# Caenorhabditis elegans CELE_Y69A2AR.3 (NADH dehydrogenase [ubiquinone] flavoprotein 3, mitochondrial)

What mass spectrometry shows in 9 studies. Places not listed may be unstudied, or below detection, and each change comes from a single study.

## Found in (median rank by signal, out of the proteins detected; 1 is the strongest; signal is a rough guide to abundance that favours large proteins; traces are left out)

whole body | no. 680 of 5100 (3 studies, 320 to 900)
whole organism | no. 950 of 4100 (2 studies, 820 to 1100)
whole animal | no. 1800 of 6000 (1 study)
intestine | no. 1100 of 2100 (1 study)
gonad | no. 1500 of 2500 (1 study)
young adult | no. 2800 of 5200 (2 studies, 2700 to 3000)

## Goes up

adult day 12 vs adult day 2, both control RNAi, in whole adult Caenorhabditis elegans worms fed E. coli HT115: 7.3-fold (n=5)

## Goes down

day 15 vs day 1 of adulthood, wild type, in whole adult C. elegans worms: 2.1-fold (n=4)
tif-1A RNAi vs control RNAi at adult day 12, in whole adult Caenorhabditis elegans worms fed E. coli HT115: 3-fold (n=5)

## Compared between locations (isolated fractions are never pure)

gonad vs intestine, single-worm tissue, in Caenorhabditis elegans: 2.3-fold lower (n=6)